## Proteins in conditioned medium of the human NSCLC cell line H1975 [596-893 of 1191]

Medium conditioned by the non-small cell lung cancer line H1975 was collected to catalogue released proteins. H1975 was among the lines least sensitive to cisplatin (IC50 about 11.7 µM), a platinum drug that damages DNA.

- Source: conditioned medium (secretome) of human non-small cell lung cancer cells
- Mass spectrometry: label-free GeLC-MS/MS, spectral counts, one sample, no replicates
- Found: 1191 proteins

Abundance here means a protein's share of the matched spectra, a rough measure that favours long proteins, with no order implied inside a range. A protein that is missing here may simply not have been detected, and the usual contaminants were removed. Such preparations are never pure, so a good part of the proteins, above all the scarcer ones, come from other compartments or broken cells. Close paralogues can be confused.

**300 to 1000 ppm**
ABHD14B (Putative protein-lysine deacylase ABHD14B): known location: cytoplasm and nucleus; ACP1 (Low molecular weight phosphotyrosine protein phosphatase): known location: cytoplasm; ADH5 (Alcohol dehydrogenase class-3): known location: cytoplasm; ADI1 (Acireductone dioxygenase): known location: cytoplasm and nucleus; AGA (N(4)-(beta-N-acetylglucosaminyl)-L-asparaginase): known location: lysosome; AGT (Angiotensinogen): known location: secreted; AK2 (Adenylate kinase 2, mitochondrial): known location: mitochondrion; ALDH9A1 (4-trimethylaminobutyraldehyde dehydrogenase): known location: cytoplasm and cytosol; ATP6AP1 (V-type proton ATPase subunit S1): known location: endoplasmic reticulum and cytoplasmic vesicle; AZGP1 (Zinc-alpha-2-glycoprotein): known location: secreted; B3GNT7 (UDP-GlcNAc:betaGal beta-1,3-N-acetylglucosaminyltransferase 7): known location: Golgi; BLVRA (Biliverdin reductase A): known location: cytoplasm and cytosol; BMP1 (Bone morphogenetic protein 1): known location: Golgi and secreted; BOLA2 (BolA-like protein 2): known location: cytoplasm and nucleus; BUB3 (Mitotic checkpoint protein BUB3): known location: nucleus and chromosome; BZW2 (eIF5-mimic protein 1): known location: cytoplasm; C1R (Complement C1r subcomponent): known location: secreted and cell surface; CD59 (CD59 glycoprotein): known location: cell membrane and secreted; CDH3 (Cadherin-3): known location: cell membrane; CFL2 (Cofilin-2): known location: nucleus and cytoplasm.
CLIC4 (Chloride intracellular channel protein 4): known location: cytoplasm and cytoskeleton; CLTA (Clathrin light chain A): known location: cytoplasmic vesicle membrane and membrane; CLTB (Clathrin light chain B): known location: cytoplasmic vesicle membrane and membrane; COPG1 (Coatomer subunit gamma-1): known location: cytoplasm and Golgi; COPS4 (COP9 signalosome complex subunit 4): known location: cytoplasm and nucleus; CPPED1 (Serine/threonine-protein phosphatase CPPED1): known location: cytoplasm; CSRP1 (Cysteine and glycine-rich protein 1): known location: nucleus; CTSF (Cathepsin F): known location: lysosome; CTSV (Cathepsin L2): known location: lysosome; CYCS (Cytochrome c): known location: mitochondrion; CYRIB (CYFIP-related Rac1 interactor B): known location: membrane and mitochondrion; DCPS (m7GpppX diphosphatase): known location: cytoplasm and nucleus; DDT (D-dopachrome decarboxylase): known location: cytoplasm; DNAJC9 (DnaJ homolog subfamily C member 9): known location: nucleus and cytoplasm; DSG2 (Desmoglein-2): known location: cell membrane and cell junction; DTYMK (Thymidylate kinase); EIF2S2 (Eukaryotic translation initiation factor 2 subunit 2): known location: cytoplasm and cytosol; EIF3F (Eukaryotic translation initiation factor 3 subunit F): known location: cytoplasm; EIF3H (Eukaryotic translation initiation factor 3 subunit H): known location: cytoplasm; EIF5 (Eukaryotic translation initiation factor 5): known location: cytoplasm.
EIF6 (Eukaryotic translation initiation factor 6): known location: cytoplasm and nucleus; FAM3C (Protein FAM3C): known location: secreted and cytoplasmic vesicle; FAM50A (Protein FAM50A): known location: nucleus; FUBP1 (Far upstream element-binding protein 1): known location: nucleus; GALNS (N-acetylgalactosamine-6-sulfatase): known location: lysosome; GALNT2 (Polypeptide N-acetylgalactosaminyltransferase 2): known location: Golgi and secreted; GDI1 (Rab GDP dissociation inhibitor alpha): known location: cytoplasm and Golgi; GGCT (Gamma-glutamylcyclotransferase); GM2A (Ganglioside GM2 activator): known location: lysosome; GNB1 (Guanine nucleotide-binding protein G(I)/G(S)/G(T) subunit beta-1); GYG1 (Glycogenin-1): known location: cytoplasm and nucleus; H4C1 (Histone H4): known location: nucleus and chromosome; HNRNPH3 (Heterogeneous nuclear ribonucleoprotein H3): known location: nucleus; HSPE1 (10 kDa heat shock protein, mitochondrial): known location: mitochondrion; ITGB1 (Integrin beta-1): known location: cell membrane and cell projection; JPT1 (Jupiter microtubule associated homolog 1): known location: nucleus and cytoplasm; KPNA2 (Importin subunit alpha-1): known location: cytoplasm and nucleus; KTN1 (Kinectin): known location: endoplasmic reticulum; LACTB2 (Endoribonuclease LACTB2): known location: mitochondrion; LIPA (Lysosomal acid lipase/cholesteryl ester hydrolase): known location: lysosome.
LIPG (Endothelial lipase): known location: secreted; LMAN2 (Vesicular integral-membrane protein VIP36): known location: endoplasmic reticulum and Golgi; LMNB1 (Lamin-B1): known location: nucleus; LNPEP (Leucyl-cystinyl aminopeptidase): known location: cell membrane and secreted; MACF1 (Microtubule-actin cross-linking factor 1, isoforms 1/2/3/4/5): known location: cytoplasm and cytoskeleton; MAMDC2 (MAM domain-containing protein 2): known location: secreted and extracellular space; MANBA (Beta-mannosidase): known location: lysosome; MCAM (Cell surface glycoprotein MUC18): known location: membrane; MRTO4 (mRNA turnover protein 4 homolog): known location: nucleus and nucleolus; MYDGF (Myeloid-derived growth factor): known location: secreted and endoplasmic reticulum; NEU1 (Sialidase-1): known location: lysosome and cell membrane; NHERF1 (Na(+)/H(+) exchange regulatory cofactor NHE-RF1): known location: cytoplasm and apical cell membrane; NIBAN2 (Protein Niban 2): known location: cytoplasm and cytosol; PAFAH1B1 (Platelet-activating factor acetylhydrolase IB subunit beta): known location: cytoplasm and cytoskeleton; PAK2 (Serine/threonine-protein kinase PAK 2): known location: cytoplasm and nucleus; PDXK (Pyridoxal kinase): known location: cytoplasm and cytosol; PEPD (Xaa-Pro dipeptidase); PLBD2 (Putative phospholipase B-like 2): known location: lysosome; PPP6C (Serine/threonine-protein phosphatase 6 catalytic subunit): known location: mitochondrion and cytoplasm; PPT1 (Palmitoyl-protein thioesterase 1): known location: lysosome and secreted.
PRDX2 (Peroxiredoxin-2): known location: cytoplasm; PRPF19 (Pre-mRNA-processing factor 19): known location: nucleus and nucleoplasm; PRPS1 (Ribose-phosphate pyrophosphokinase 1); PSMB6 (Proteasome subunit beta type-6): known location: cytoplasm and nucleus; PSMC4 (26S proteasome regulatory subunit 6B): known location: cytoplasm and nucleus; PSMD1 (26S proteasome non-ATPase regulatory subunit 1); PSMD4 (26S proteasome non-ATPase regulatory subunit 4); PSMD5 (26S proteasome non-ATPase regulatory subunit 5); PSMD8 (26S proteasome non-ATPase regulatory subunit 8); PSMD9 (26S proteasome non-ATPase regulatory subunit 9); PSMF1 (Proteasome inhibitor PI31 subunit): known location: cytoplasm and endoplasmic reticulum; PTGDS (Prostaglandin-H2 D-isomerase): known location: rough endoplasmic reticulum and nucleus; PTPA (Serine/threonine-protein phosphatase 2A activator): known location: cytoplasm and nucleus; PTPRS (Receptor-type tyrosine-protein phosphatase S): known location: cell membrane and cell projection; PTX3 (Pentraxin-related protein PTX3): known location: secreted; QPRT (Nicotinate-nucleotide pyrophosphorylase [carboxylating]); RANBP3 (Ran-binding protein 3): known location: cytoplasm and nucleus; RCN1 (Reticulocalbin-1): known location: endoplasmic reticulum; RO60 (RNA-binding protein RO60): known location: cytoplasm; RPL30 (Large ribosomal subunit protein eL30): known location: cytoplasm.
RPLP2 (Large ribosomal subunit protein P2); RPS15A (Small ribosomal subunit protein uS8): known location: cytoplasm and nucleus; RPS16 (Small ribosomal subunit protein uS9): known location: cytoplasm and nucleus; RPS18 (Small ribosomal subunit protein uS13): known location: cytoplasm; RPS27 (Small ribosomal subunit protein eS27): known location: cytoplasm and nucleus; RSU1 (Ras suppressor protein 1); S100A16 (Protein S100-A16): known location: nucleus and nucleolus; S100A4 (Protein S100-A4): known location: secreted and nucleus; SAE1 (SUMO-activating enzyme subunit 1): known location: nucleus; SARNP (SAP domain-containing ribonucleoprotein): known location: nucleus; SEMA3A (Semaphorin-3A): known location: secreted; SEMA4B (Semaphorin-4B): known location: membrane; SEPTIN11 (Septin-11): known location: cytoplasm and cytoskeleton; SIAE (Sialate O-acetylesterase): known location: lysosome and cytoplasm; SLC3A2 (Amino acid transporter heavy chain SLC3A2): known location: apical cell membrane and cell membrane; SMS (Spermine synthase); SNRPD1 (Small nuclear ribonucleoprotein Sm D1): known location: cytoplasm and cytosol; SNRPD2 (Small nuclear ribonucleoprotein Sm D2): known location: cytoplasm and cytosol; SNX12 (Sorting nexin-12): known location: membrane; SNX3 (Sorting nexin-3): known location: early endosome and cytoplasmic vesicle.
SPOCK1 (Testican-1): known location: secreted and extracellular space; SRM (Spermidine synthase); SRSF1 (Serine/arginine-rich splicing factor 1): known location: cytoplasm and nucleus; SUMF2 (Inactive C-alpha-formylglycine-generating enzyme 2): known location: endoplasmic reticulum; SUMO2 (Small ubiquitin-related modifier 2): known location: nucleus and pml body; SUPT16H (FACT complex subunit SPT16): known location: nucleus and chromosome; SUPT6H (Transcription elongation factor SPT6): known location: nucleus; TAF15 (TATA-binding protein-associated factor 2N): known location: nucleus and cytoplasm; TCN1 (Transcobalamin-1): known location: secreted; TFPI (Tissue factor pathway inhibitor): known location: secreted and microsome membrane; THUMPD1 (THUMP domain-containing protein 1); TNFRSF6B (Tumor necrosis factor receptor superfamily member 6B): known location: secreted; TPR (Nucleoprotein TPR): known location: nucleus and nuclear pore complex; TSNAX (Translin-associated protein X): known location: cytoplasm and perinuclear region; TWF2 (Twinfilin-2): known location: cytoplasm and cytoskeleton; UFC1 (Ubiquitin-fold modifier-conjugating enzyme 1); UPP1 (Uridine phosphorylase 1); VARS1 (Valine--tRNA ligase).

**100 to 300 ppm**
AASDHPPT (L-aminoadipate-semialdehyde dehydrogenase-phosphopantetheinyl transferase): known location: cytoplasm and cytosol; ACOT7 (Cytosolic acyl coenzyme A thioester hydrolase): known location: cytoplasm and cytosol; ADAM15 (Disintegrin and metalloproteinase domain-containing protein 15): known location: endomembrane system and cell junction; ADK (Adenosine kinase): known location: nucleus and cytoplasm; AIMP1 (Aminoacyl tRNA synthase complex-interacting multifunctional protein 1): known location: nucleus and cytoplasm; AIMP2 (Aminoacyl tRNA synthase complex-interacting multifunctional protein 2): known location: cytoplasm and cytosol; AIP (AH receptor-interacting protein): known location: cytoplasm; ANG (Angiogenin): known location: secreted and nucleus; ANP32E (Acidic leucine-rich nuclear phosphoprotein 32 family member E): known location: cytoplasm and nucleus; AP1B1 (AP-1 complex subunit beta-1): known location: Golgi and cytoplasmic vesicle.
AP1G1 (AP-1 complex subunit gamma-1): known location: Golgi and cytoplasmic vesicle; ATP6V1C1 (V-type proton ATPase subunit C 1): known location: cytoplasmic vesicle and secretory vesicle; BAG2 (BAG family molecular chaperone regulator 2); BAG6 (Large proline-rich protein BAG6): known location: cytoplasm and cytosol; BUD31 (Protein BUD31 homolog): known location: nucleus; C9orf78 (Splicing factor C9orf78): known location: nucleus and chromosome; CAPRIN1 (Caprin-1): known location: cytoplasm and cytoplasmic ribonucleoprotein granule; CAPZA1 (F-actin-capping protein subunit alpha-1): known location: cytoplasm and cytoskeleton; CCAR2 (Cell cycle and apoptosis regulator protein 2): known location: nucleus and cytoplasm; CDV3 (Protein CDV3 homolog): known location: cytoplasm.
CIAO1 (Probable cytosolic iron-sulfur protein assembly protein CIAO1): known location: cytoplasm; CMBL (Carboxymethylenebutenolidase homolog): known location: cytoplasm and cytosol; CMPK1 (UMP-CMP kinase): known location: nucleus and cytoplasm; CNN3 (Calponin-3); COLGALT1 (Procollagen galactosyltransferase 1): known location: endoplasmic reticulum; COPS2 (COP9 signalosome complex subunit 2): known location: cytoplasm and nucleus; COPS6 (COP9 signalosome complex subunit 6): known location: nucleus and cytoplasm; COPZ1 (Coatomer subunit zeta-1): known location: cytoplasm and Golgi; CRKL (Crk-like protein); CSTB (Cystatin-B): known location: cytoplasm and nucleus.
CTHRC1 (Collagen triple helix repeat-containing protein 1): known location: secreted and extracellular space; CYFIP1 (Cytoplasmic FMR1-interacting protein 1): known location: cytoplasm and perinuclear region; DBI (Acyl-CoA-binding protein): known location: endoplasmic reticulum and Golgi; DBNL (Drebrin-like protein): known location: cytoplasm and cytoskeleton; DCTPP1 (dCTP pyrophosphatase 1): known location: mitochondrion and nucleus; DDX6 (Probable ATP-dependent RNA helicase DDX6): known location: cytoplasm and p-body; DENR (Density-regulated protein): known location: cytoplasm; DFFA (DNA fragmentation factor subunit alpha): known location: cytoplasm; DNAJA1 (DnaJ homolog subfamily A member 1): known location: membrane and cytoplasm; DNAJA2 (DnaJ homolog subfamily A member 2): known location: membrane.
DNAJC8 (DnaJ homolog subfamily C member 8): known location: nucleus; DYNLL1 (Dynein light chain 1, cytoplasmic): known location: cytoplasm and cytoskeleton; ECPAS (Proteasome adapter and scaffold protein ECM29): known location: endoplasmic reticulum and endosome; EEF1E1 (Eukaryotic translation elongation factor 1 epsilon-1): known location: cytoplasm and cytosol; EFNA5 (Ephrin-A5): known location: cell membrane and membrane; EIF2B1 (Translation initiation factor eIF2B subunit alpha): known location: cytoplasm and cytosol; EIF3C (Eukaryotic translation initiation factor 3 subunit C): known location: cytoplasm; ELOC (Elongin-C): known location: nucleus; ENSA (Alpha-endosulfine): known location: cytoplasm; ERAP2 (Endoplasmic reticulum aminopeptidase 2): known location: endoplasmic reticulum.
ERO1A (ERO1-like protein alpha): known location: endoplasmic reticulum and Golgi; ERP29 (Endoplasmic reticulum resident protein 29): known location: endoplasmic reticulum and melanosome; ERP44 (Endoplasmic reticulum resident protein 44): known location: endoplasmic reticulum; EXOSC2 (Exosome complex component RRP4): known location: cytoplasm and nucleus; EXTL2 (Exostosin-like 2): known location: endoplasmic reticulum and secreted; FRAS1 (Extracellular matrix organizing protein FRAS1): known location: cell membrane; GALNT10 (Polypeptide N-acetylgalactosaminyltransferase 10): known location: Golgi; GANAB (Neutral alpha-glucosidase AB): known location: endoplasmic reticulum and Golgi; GET3 (ATPase GET3): known location: cytoplasm and endoplasmic reticulum; GMPS (GMP synthase [glutamine-hydrolyzing]): known location: cytoplasm and cytosol.
HMGA1 (High mobility group protein HMG-I/HMG-Y): known location: nucleus and chromosome; HNRNPDL (Heterogeneous nuclear ribonucleoprotein D-like): known location: nucleus and cytoplasm; HSPB6 (Heat shock protein beta-6): known location: cytoplasm and nucleus; IPO4 (Importin-4): known location: cytoplasm and nucleus; ISG15 (Ubiquitin-like protein ISG15): known location: cytoplasm and secreted; ISYNA1 (Inositol-3-phosphate synthase 1): known location: cytoplasm; ITGA3 (Integrin alpha-3): known location: cell membrane and cell projection; LIMA1 (LIM domain and actin-binding protein 1): known location: cytoplasm and cell junction; LIN7C (Protein lin-7 homolog C): known location: cell membrane and basolateral cell membrane; MAN1B1 (Endoplasmic reticulum mannosyl-oligosaccharide 1,2-alpha-mannosidase): known location: endoplasmic reticulum.
MANF (Mesencephalic astrocyte-derived neurotrophic factor): known location: secreted and endoplasmic reticulum; MCMBP (Mini-chromosome maintenance complex-binding protein): known location: nucleus; ME1 (NADP-dependent malic enzyme): known location: cytoplasm; MTREX (Exosome RNA helicase MTR4): known location: nucleus and nucleoplasm; NAE1 (NEDD8-activating enzyme E1 regulatory subunit): known location: cell membrane; NANS (N-acetylneuraminate-9-phosphate synthase); NAPA (Alpha-soluble NSF attachment protein): known location: cell membrane; NIF3L1 (NIF3-like protein 1): known location: cytoplasm and nucleus; NNMT (Nicotinamide N-methyltransferase): known location: cytoplasm; NOMO2 (BOS complex subunit NOMO2): known location: endoplasmic reticulum.
NXN (Nucleoredoxin): known location: cytoplasm and cytosol; PABPC4 (Polyadenylate-binding protein 4): known location: cytoplasm; PACSIN2 (Protein kinase C and casein kinase substrate in neurons protein 2): known location: cytoplasm and cytoskeleton; PBDC1 (Protein PBDC1); PCBD1 (Pterin-4-alpha-carbinolamine dehydratase): known location: cytoplasm and nucleus; PCNP (PEST proteolytic signal-containing nuclear protein): known location: nucleus; PDCD6IP (Programmed cell death 6-interacting protein): known location: cytoplasm and cytosol; PFDN1 (Prefoldin subunit 1); PFKP (ATP-dependent 6-phosphofructokinase, platelet type): known location: cytoplasm; PIN1 (Peptidyl-prolyl cis-trans isomerase NIMA-interacting 1): known location: nucleus and cytoplasm.
PNPO (Pyridoxine-5'-phosphate oxidase); POLR2H (DNA-directed RNA polymerases I, II, and III subunit RPABC3): known location: nucleus and nucleolus; PPIC (Peptidyl-prolyl cis-trans isomerase C): known location: cytoplasm; PPP5C (Serine/threonine-protein phosphatase 5): known location: nucleus and cytoplasm; PRDX3 (Thioredoxin-dependent peroxide reductase, mitochondrial): known location: mitochondrion and cytoplasm; PRDX5 (Peroxiredoxin-5, mitochondrial): known location: mitochondrion and cytoplasm; PRMT5 (Protein arginine N-methyltransferase 5): known location: cytoplasm and nucleus; PRPF8 (Pre-mRNA-processing-splicing factor 8): known location: nucleus; PSMC1 (26S proteasome regulatory subunit 4): known location: cytoplasm and nucleus; PSMC3 (26S proteasome regulatory subunit 6A): known location: cytoplasm and nucleus.
PSMC6 (26S proteasome regulatory subunit 10B): known location: cytoplasm and nucleus; PXDN (Peroxidasin homolog): known location: secreted and extracellular space; RAB7A (Ras-related protein Rab-7a): known location: cytoplasmic vesicle and phagosome membrane; RANGAP1 (Ran GTPase-activating protein 1): known location: cytoplasm and nucleus; RBBP4 (Histone-binding protein RBBP4): known location: nucleus and chromosome; RGS10 (Regulator of G-protein signaling 10): known location: cytoplasm and cytosol; RNASE4 (Ribonuclease 4): known location: secreted; ROBO1 (Roundabout homolog 1): known location: cell membrane and cell projection; RPL11 (Large ribosomal subunit protein uL5): known location: nucleus and nucleolus; RPS20 (Small ribosomal subunit protein uS10): known location: cytoplasm.
RPS5 (Small ribosomal subunit protein uS7): known location: cytoplasm and nucleus; RRAS2 (Ras-related protein R-Ras2): known location: cell membrane and Golgi; SAFB (Scaffold attachment factor B1): known location: nucleus; SCRN1 (Secernin-1): known location: cytoplasm; SEC13 (Protein SEC13 homolog): known location: cytoplasmic vesicle and copii-coated vesicle membrane; SEC14L2 (SEC14-like protein 2): known location: cytoplasm and nucleus; SEC23B (Protein transport protein Sec23B): known location: cytoplasmic vesicle and copii-coated vesicle membrane; SELENBP1 (Methanethiol oxidase): known location: nucleus and cytoplasm; SEPHS1 (Selenide, water dikinase 1): known location: cell membrane and nucleus; SF3A2 (Splicing factor 3A subunit 2): known location: nucleus.
SF3B1 (Splicing factor 3B subunit 1): known location: nucleus; SF3B2 (Splicing factor 3B subunit 2): known location: nucleus; SF3B5 (Splicing factor 3B subunit 5): known location: nucleus; SIRPA (Tyrosine-protein phosphatase non-receptor type substrate 1): known location: membrane; SNRPA1 (U2 small nuclear ribonucleoprotein A'): known location: nucleus; SOD1 (Superoxide dismutase [Cu-Zn]): known location: cytoplasm and nucleus; SRP9 (Signal recognition particle 9 kDa protein): known location: cytoplasm; SRSF9 (Serine/arginine-rich splicing factor 9): known location: nucleus; STUB1 (E3 ubiquitin-protein ligase CHIP): known location: cytoplasm and nucleus; SUB1 (Activated RNA polymerase II transcriptional coactivator p15): known location: nucleus.
SUMO1 (Small ubiquitin-related modifier 1): known location: nucleus and cytoplasm; TAGLN (Transgelin): known location: cytoplasm; TBCB (Tubulin-folding cofactor B): known location: cytoplasm and cytoskeleton; TFG (Protein TFG): known location: endoplasmic reticulum; TGM2 (Protein-glutamine gamma-glutamyltransferase 2): known location: cytoplasm and cytosol; TIA1 (Cytotoxic granule associated RNA binding protein TIA1): known location: nucleus and cytoplasm; TIMP4 (Metalloproteinase inhibitor 4): known location: secreted; TIPRL (TIP41-like protein): known location: cytoplasm; TMOD3 (Tropomodulin-3): known location: cytoplasm and cytoskeleton; TPD52 (Tumor protein D52).
TPD52L2 (Tumor protein D54); TPP2 (Tripeptidyl-peptidase 2): known location: cytoplasm and nucleus; TRIR (Telomerase RNA component interacting RNase); TRMT112 (Multifunctional methyltransferase subunit TRM112-like protein): known location: nucleus and nucleoplasm; TTLL12 (Tubulin--tyrosine ligase-like protein 12): known location: cytoplasm and midbody; TXNDC17 (Thioredoxin domain-containing protein 17): known location: cytoplasm; UBA2 (SUMO-activating enzyme subunit 2): known location: cytoplasm and nucleus; UBE2M (NEDD8-conjugating enzyme Ubc12); UBE2S (Ubiquitin-conjugating enzyme E2 S); UBL5 (Ubiquitin-like protein 5): known location: cytoplasm and nucleus.
UBLCP1 (Ubiquitin-like domain-containing CTD phosphatase 1): known location: nucleus; UBR4 (E3 ubiquitin-protein ligase UBR4): known location: cytoplasm and cytoskeleton; UBR7 (Putative E3 ubiquitin-protein ligase UBR7); UCHL3 (Ubiquitin carboxyl-terminal hydrolase isozyme L3): known location: cytoplasm; UGDH (UDP-glucose 6-dehydrogenase); USP39 (Ubiquitin carboxyl-terminal hydrolase 39): known location: nucleus; VAT1 (Synaptic vesicle membrane protein VAT-1 homolog): known location: cytoplasm and mitochondrion; VPS29 (Vacuolar protein sorting-associated protein 29): known location: cytoplasm and membrane; WDR5 (WD repeat-containing protein 5): known location: nucleus; ZNF207 (BUB3-interacting and GLEBS motif-containing protein ZNF207): known location: nucleus and chromosome.